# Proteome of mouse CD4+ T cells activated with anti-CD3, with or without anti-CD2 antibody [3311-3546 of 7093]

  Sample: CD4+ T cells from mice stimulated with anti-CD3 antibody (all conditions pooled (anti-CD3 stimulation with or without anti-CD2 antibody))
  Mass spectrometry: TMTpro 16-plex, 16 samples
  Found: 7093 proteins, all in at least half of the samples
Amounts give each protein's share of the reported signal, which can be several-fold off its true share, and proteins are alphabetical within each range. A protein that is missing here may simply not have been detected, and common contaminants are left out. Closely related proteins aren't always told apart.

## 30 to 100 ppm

| gene | accession | description |
| --- | --- | --- |
| 2310022A10Rik | Q8R3Y5 | Uncharacterized protein C19orf47 homolog |
| Aaas | P58742 | Aladin |
| Acsf3 | Q3URE1 | Malonate--CoA ligase ACSF3, mitochondrial |
| Actr8 | Q8R2S9 | Actin-related protein 8 |
| Adh1 | P00329 | Alcohol dehydrogenase 1 |
| Ado | Q6PDY2 | 2-aminoethanethiol dioxygenase |
| Ap3s1 | Q9DCR2 | AP-3 complex subunit sigma-1 |
| Apip | Q9WVQ5 | Methylthioribulose-1-phosphate dehydratase |
| Arf4 | P61750 | ADP-ribosylation factor 4 |
| Arl14ep | Q8BIX3 | ARL14 effector protein |
| Armc1 | Q9D7A8 | Armadillo repeat-containing protein 1 |
| Arpc5l | Q9D898 | Actin-related protein 2/3 complex subunit 5-like protein |
| Ate1 | Q9Z2A5 | Arginyl-tRNA--protein transferase 1 |
| Atp5mk | Q78IK2 | ATP synthase F(0) complex subunit k, mitochondrial |
| Atp6v1d | P57746 | V-type proton ATPase subunit D |
| Atpaf1 | Q811I0 | ATP synthase mitochondrial F1 complex assembly factor 1 |
| Bckdk | O55028 | Branched-chain alpha-ketoacid dehydrogenase kinase |
| Becn1 | O88597 | Beclin-1 |
| Bicd2 | Q921C5 | Protein bicaudal D homolog 2 |
| Camk2g | Q923T9 | Calcium/calmodulin-dependent protein kinase type II subunit gamma |
| Cc2d1a | Q8K1A6 | Coiled-coil and C2 domain-containing protein 1A |
| Ccdc12 | Q8R344 | Coiled-coil domain-containing protein 12 |
| Ccdc134 | Q8C7V8 | Coiled-coil domain-containing protein 134 |
| Ccm2 | Q8K2Y9 | Cerebral cavernous malformations protein 2 homolog |
| Cd69 | P37217 | Early activation antigen CD69 |
| Cdc42 | P60766 | Cell division control protein 42 homolog |
| Cdca8 | Q8BHX3 | Borealin |
| Cdk2 | P97377 | Cyclin-dependent kinase 2 |
| Cdk5rap3 | Q99LM2 | CDK5 regulatory subunit-associated protein 3 |
| Cetn2 | Q9R1K9 | Centrin-2 |
| Chchd2 | Q9D1L0 | Coiled-coil-helix-coiled-coil-helix domain-containing protein 2 |
| Chm | Q9QXG2 | Rab proteins geranylgeranyltransferase component A 1 |
| Ciao1 | Q99KN2 | Probable cytosolic iron-sulfur protein assembly protein CIAO1 |
| Cirbp | P60824 | Cold-inducible RNA-binding protein |
| Clec2d | Q91V08 | C-type lectin domain family 2 member D |
| Clk3 | O35492 | Dual specificity protein kinase CLK3 |
| Clpb | Q60649 | Mitochondrial disaggregase |
| Cnot10 | Q8BH15 | CCR4-NOT transcription complex subunit 10 |
| Cnot11 | Q9CWN7 | CCR4-NOT transcription complex subunit 11 |
| Cnot9 | Q9JKY0 | CCR4-NOT transcription complex subunit 9 |
| Cnpy4 | Q8BQ47 | Protein canopy homolog 4 |
| Cog2 | Q921L5 | Conserved oligomeric Golgi complex subunit 2 |
| Ctdspl2 | Q8BG15 | CTD small phosphatase-like protein 2 |
| Ctsg | P28293 | Cathepsin G |
| Ctsw | P56203 | Cathepsin W |
| D8Ertd738e | Q8R1F0 | Leydig cell tumor 10 kDa protein homolog |
| Dctn5 | Q9QZB9 | Dynactin subunit 5 |
| Ddx31 | Q6NZQ2 | ATP-dependent DNA helicase DDX31 |
| Dgcr8 | Q9EQM6 | Microprocessor complex subunit DGCR8 |
| Dlgap4 | B1AZP2 | Disks large-associated protein 4 |
| Dr1 | Q91WV0 | Protein Dr1 |
| Drap1 | Q9D6N5 | Dr1-associated corepressor |
| Dynll1 | P63168 | Dynein light chain 1, cytoplasmic |
| Echdc1 | Q9D9V3 | Ethylmalonyl-CoA decarboxylase |
| Ecm1 | Q61508 | Extracellular matrix protein 1 |
| Eef1e1 | Q9D1M4 | Eukaryotic translation elongation factor 1 epsilon-1 |
| Eif2b5 | Q8CHW4 | Translation initiation factor eIF2B subunit epsilon |
| Eipr1 | Q8K0G5 | EARP and GARP complex-interacting protein 1 |
| Elp4 | Q9ER73 | Elongator complex protein 4 |
| Epsti1 | Q8VDI1 | Epithelial-stromal interaction protein 1 |
| Eri1 | Q7TMF2 | 3'-5' exoribonuclease 1 |
| Exoc6 | Q8R313 | Exocyst complex component 6 |
| Exosc4 | Q921I9 | Exosome complex component RRP41 |
| Ezh1 | P70351 | Histone-lysine N-methyltransferase EZH1 |
| Fam32a | Q9CR80 | Protein FAM32A |
| Fam98c | E9PYD1 | Family with sequence similarity 98, member C |
| Fcho1 | Q8K285 | F-BAR domain only protein 1 |
| Filip1l | Q6P6L0 | Filamin A-interacting protein 1-like |
| Fn3krp | Q8K274 | Ketosamine-3-kinase |
| Foxp3 | Q99JB6 | Forkhead box protein P3 |
| Foxred1 | Q3TQB2 | FAD-dependent oxidoreductase domain-containing protein 1 |
| Fxn | O35943 | Frataxin, mitochondrial |
| Gabpb1 | Q00420 | GA-binding protein subunit beta-1 |
| Gadd45gip1 | Q9CR59 | Large ribosomal subunit protein mL64 |
| Gclm | O09172 | Glutamate--cysteine ligase regulatory subunit |
| Ghitm | Q91VC9 | Growth hormone-inducible transmembrane protein |
| Gle1 | Q8R322 | mRNA export factor GLE1 |
| Gstm1 | P10649 | Glutathione S-transferase Mu 1 |
| Hdac2 | P70288 | Histone deacetylase 2 |
| Hirip3 | Q8BLH7 | HIRA-interacting protein 3 |
| Hook1 | Q8BIL5 | Protein Hook homolog 1 |
| Hsd17b8 | P50171 | (3R)-3-hydroxyacyl-CoA dehydrogenase |
| Icos | Q9WVS0 | Inducible T-cell costimulator |
| Imp3 | Q921Y2 | U3 small nucleolar ribonucleoprotein protein IMP3 |
| Irf2bp2 | E9Q1P8 | Interferon regulatory factor 2-binding protein 2 |
| Irf9 | Q61179 | Interferon regulatory factor 9 |
| Isoc2a | P85094 | Isochorismatase domain-containing protein 2A |
| Itch | Q8C863 | E3 ubiquitin-protein ligase Itchy |
| Itga4 | Q00651 | Integrin alpha-4 |
| Itgb1bp1 | O35671 | Integrin beta-1-binding protein 1 |
| Jund | P15066 | Transcription factor JunD |
| Kat2a | Q9JHD2 | Histone acetyltransferase KAT2A |
| Kat6a | Q8BZ21 | Histone acetyltransferase KAT6A |
| Keap1 | Q9Z2X8 | Kelch-like ECH-associated protein 1 |
| Kif3b | Q61771 | Kinesin-like protein KIF3B |
| Lancl2 | Q9JJK2 | LanC-like protein 2 |
| Lnpk | Q7TQ95 | Endoplasmic reticulum junction formation protein lunapark |
| Lrch1 | P62046 | Leucine-rich repeat and calponin homology domain-containing protein 1 |
| Lrrc41 | Q8K1C9 | Leucine-rich repeat-containing protein 41 |
| Lsm11 | Q8BUV6 | U7 snRNA-associated Sm-like protein LSm11 |
| Lsm4 | Q9QXA5 | U6 snRNA-associated Sm-like protein LSm4 |
| Lum | P51885 | Lumican |
| Map2k1 | P31938 | Dual specificity mitogen-activated protein kinase kinase 1 |
| Map3k5 | O35099 | Mitogen-activated protein kinase kinase kinase 5 |
| Mettl13 | Q91YR5 | eEF1A lysine and N-terminal methyltransferase |
| Mettl16 | Q9CQG2 | RNA N(6)-adenosine-methyltransferase METTL16 |
| Mff | Q6PCP5 | Mitochondrial fission factor |
| Mob2 | Q8VI63 | MOB kinase activator 2 |
| Morc2a | Q69ZX6 | ATPase MORC2A |
| Mrpl40 | Q9Z2Q5 | Large ribosomal subunit protein mL40 |
| Mrpl53 | Q9D1H8 | Large ribosomal subunit protein mL53 |
| Mrps34 | Q9JIK9 | Small ribosomal subunit protein mS34 |
| Mrps5 | Q99N87 | Small ribosomal subunit protein uS5m |
| Mrps6 | P58064 | Small ribosomal subunit protein bS6m |
| Mtf2 | Q02395 | Metal-response element-binding transcription factor 2 |
| Mvd | Q99JF5 | Diphosphomevalonate decarboxylase |
| Nae1 | Q8VBW6 | NEDD8-activating enzyme E1 regulatory subunit |
| Ncdn | Q9Z0E0 | Neurochondrin |
| Ndufa3 | Q9CQ91 | NADH dehydrogenase [ubiquinone] 1 alpha subcomplex subunit 3 |
| Nfrkb | Q6PIJ4 | Nuclear factor related to kappa-B-binding protein |
| Nin | Q61043 | Ninein |
| Noc4l | Q8BHY2 | Nucleolar complex protein 4 homolog |
| Nol12 | Q8BG17 | Nucleolar protein 12 |
| Nptn | P97300 | Neuroplastin |
| Nr2c2 | P49117 | Nuclear receptor subfamily 2 group C member 2 |
| Nsmce1 | Q9D720 | Non-structural maintenance of chromosomes element 1 homolog |
| Nudt16 | Q6P3D0 | U8 snoRNA-decapping enzyme |
| Nup43 | P59235 | Nucleoporin Nup43 |
| Odf2 | A3KGV1 | Outer dense fiber protein 2 |
| Os9 | Q8K2C7 | Protein OS-9 |
| Otud7b | B2RUR8 | OTU domain-containing protein 7B |
| Pclaf | Q9CQX4 | PCNA-associated factor |
| Pcyt2 | Q922E4 | Ethanolamine-phosphate cytidylyltransferase |
| Pdpr | Q7TSQ8 | Pyruvate dehydrogenase phosphatase regulatory subunit, mitochondrial |
| Pdxk | Q8K183 | Pyridoxal kinase |
| Pea15 | Q62048 | Astrocytic phosphoprotein PEA-15 |
| Pecam1 | Q08481 | Platelet endothelial cell adhesion molecule |
| Pex14 | Q9R0A0 | Peroxisomal membrane protein PEX14 |
| Pex3 | Q9QXY9 | Peroxisomal biogenesis factor 3 |
| Plbd2 | Q3TCN2 | Putative phospholipase B-like 2 |
| Plin3 | Q9DBG5 | Perilipin-3 |
| Polr1f | Q78WZ7 | DNA-directed RNA polymerase I subunit RPA43 |
| Polr2g | P62488 | DNA-directed RNA polymerase II subunit RPB7 |
| Polr3e | Q9CZT4 | DNA-directed RNA polymerase III subunit RPC5 |
| Polr3f | Q921X6 | DNA-directed RNA polymerase III subunit RPC6 |
| Pou2f1 | P25425 | POU domain, class 2, transcription factor 1 |
| Ppp1r12c | Q3UMT1 | Protein phosphatase 1 regulatory subunit 12C |
| Ppp1r8 | Q8R3G1 | Nuclear inhibitor of protein phosphatase 1 |
| Ppp2r5c | Q60996 | Serine/threonine-protein phosphatase 2A 56 kDa regulatory subunit gamma isoform |
| Ppp4r1 | Q8K2V1 | Serine/threonine-protein phosphatase 4 regulatory subunit 1 |
| Ppp4r3b | Q922R5 | Serine/threonine-protein phosphatase 4 regulatory subunit 3B |
| Pptc7 | Q6NVE9 | Protein phosphatase PTC7 homolog |
| Praf2 | Q9JIG8 | PRA1 family protein 2 |
| Prdm2 | A2A7B5 | PR domain zinc finger protein 2 |
| Pros1 | Q08761 | Vitamin K-dependent protein S |
| Prr14 | Q7TPN9 | Proline-rich protein 14 |
| Ptgr2 | Q8VDQ1 | Prostaglandin reductase 2 |
| Ptgr3 | Q8BGC4 | Prostaglandin reductase-3 |
| Ptms | Q9D0J8 | Parathymosin |
| Rab29 | Q91YQ1 | Ras-related protein Rab-7L1 |
| Rab6b | P61294 | Ras-related protein Rab-6B |
| Rai1 | Q61818 | Retinoic acid-induced protein 1 |
| Ranbp9 | P69566 | Ran-binding protein 9 |
| Rasa2 | P58069 | Ras GTPase-activating protein 2 |
| Rbm42 | Q91V81 | RNA-binding protein 42 |
| Rbmx | Q9WV02 | RNA-binding motif protein, X chromosome |
| Rida | P52760 | 2-iminobutanoate/2-iminopropanoate deaminase |
| Rpp38 | Q80UU2 | Ribonuclease P protein subunit p38 |
| Rps19bp1 | Q8C6B9 | Active regulator of SIRT1 |
| Rrp7a | Q9D1C9 | Ribosomal RNA-processing protein 7 homolog A |
| Rsrc1 | Q9DBU6 | Serine/Arginine-related protein 53 |
| Rwdd4 | Q9CPR1 | RWD domain-containing protein 4 |
| S100a8 | P27005 | Protein S100-A8 |
| Sap30bp | Q02614 | SAP30-binding protein |
| Scrn2 | Q8VCA8 | Secernin-2 |
| Scyl2 | Q8CFE4 | SCY1-like protein 2 |
| Selenoo | Q9DBC0 | Protein adenylyltransferase SelO, mitochondrial |
| Sfswap | Q3USH5 | Splicing factor, suppressor of white-apricot homolog |
| Sgsh | Q9EQ08 | Heparan N-sulfatase |
| Sh3glb2 | Q8R3V5 | Endophilin-B2 |
| Shc1 | P98083 | SHC-transforming protein 1 |
| Shcbp1 | Q9Z179 | SHC SH2 domain-binding protein 1 |
| Sirt1 | Q923E4 | NAD-dependent protein deacetylase sirtuin-1 |
| Slc2a3 | P32037 | Solute carrier family 2, facilitated glucose transporter member 3 |
| Slirp | Q9D8T7 | SRA stem-loop-interacting RNA-binding protein, mitochondrial |
| Smg6 | P61406 | Telomerase-binding protein EST1A |
| Snrpc | Q62241 | U1 small nuclear ribonucleoprotein C |
| Spag7 | Q7TNE3 | Sperm-associated antigen 7 |
| Spast | Q9QYY8 | Spastin |
| Spg7 | Q3ULF4 | Mitochondrial inner membrane m-AAA protease component paraplegin |
| Srek1 | Q8BZX4 | Splicing regulatory glutamine/lysine-rich protein 1 |
| Srp9 | P49962 | Signal recognition particle 9 kDa protein |
| Stim2 | P83093 | Stromal interaction molecule 2 |
| Stx6 | Q9JKK1 | Syntaxin-6 |
| Suds3 | Q8BR65 | Sin3 histone deacetylase corepressor complex component SDS3 |
| Sumo1 | P63166 | Small ubiquitin-related modifier 1 |
| Tatdn2 | B7ZNL9 | TatD DNase domain containing 2 |
| Tbc1d13 | Q8R3D1 | TBC1 domain family member 13 |
| Tbc1d5 | Q80XQ2 | TBC1 domain family member 5 |
| Tbcel | Q8C5W3 | Tubulin-specific chaperone cofactor E-like protein |
| Tbl2 | Q9R099 | Transducin beta-like protein 2 |
| Thap12 | Q9CUX1 | 52 kDa repressor of the inhibitor of the protein kinase |
| Thumpd2 | Q9CZB3 | U6 snRNA (guanine-N(2))-methyltransferase THUMPD2 |
| Timm10 | P62073 | Mitochondrial import inner membrane translocase subunit Tim10 |
| Timm17b | Q9Z0V7 | Mitochondrial import inner membrane translocase subunit Tim17-B |
| Tmem19 | Q91W52 | Transmembrane protein 19 |
| Tmem87a | Q8BXN9 | Transmembrane protein 87A |
| Tmx2 | Q9D710 | Thioredoxin-related transmembrane protein 2 |
| Tnik | P83510 | Traf2 and NCK-interacting protein kinase |
| Tnrc6b | Q8BKI2 | Trinucleotide repeat-containing gene 6B protein |
| Tollip | Q9QZ06 | Toll-interacting protein |
| Tor1a | Q9ER39 | Torsin-1A |
| Trappc10 | Q3TLI0 | Trafficking protein particle complex subunit 10 |
| Trim30a | P15533 | Tripartite motif-containing protein 30A |
| Trim56 | Q80VI1 | E3 ubiquitin-protein ligase TRIM56 |
| Trmt10a | Q8C1Z8 | tRNA methyltransferase 10 homolog A |
| Trub1 | Q8C0D0 | Pseudouridylate synthase TRUB1 |
| Ttc33 | Q9D6K7 | Tetratricopeptide repeat protein 33 |
| Ttc4 | Q8R3H9 | Tetratricopeptide repeat protein 4 |
| Txnrd2 | Q9JLT4 | Thioredoxin reductase 2, mitochondrial |
| Ubac2 | Q8R1K1 | Ubiquitin-associated domain-containing protein 2 |
| Ube2r2 | Q6ZWZ2 | Ubiquitin-conjugating enzyme E2 R2 |
| Ube2v2 | Q9D2M8 | Ubiquitin-conjugating enzyme E2 variant 2 |
| Upf3b | Q3ULL6 | UPF3 regulator of nonsense transcripts homolog B (yeast) |
| Usp25 | P57080 | Ubiquitin carboxyl-terminal hydrolase 25 |
| Vamp8 | O70404 | Vesicle-associated membrane protein 8 |
| Vars2 | Q3U2A8 | Valine--tRNA ligase, mitochondrial |
| Vps45 | P97390 | Vacuolar protein sorting-associated protein 45 |
| Xpnpep3 | B7ZMP1 | Xaa-Pro aminopeptidase 3 |
| Zfand1 | Q8BFR6 | AN1-type zinc finger protein 1 |
| Zfpm1 | O35615 | Zinc finger protein ZFPM1 |
| Zfx | P17012 | Zinc finger X-chromosomal protein |
| Znf326 | O88291 | DBIRD complex subunit ZNF326 |
| Znf706 | Q9D115 | Zinc finger protein 706 |
| Znf740 | Q6NZQ6 | Zinc finger protein 740 |
| Znf830 | Q8R1N0 | Zinc finger protein 830 |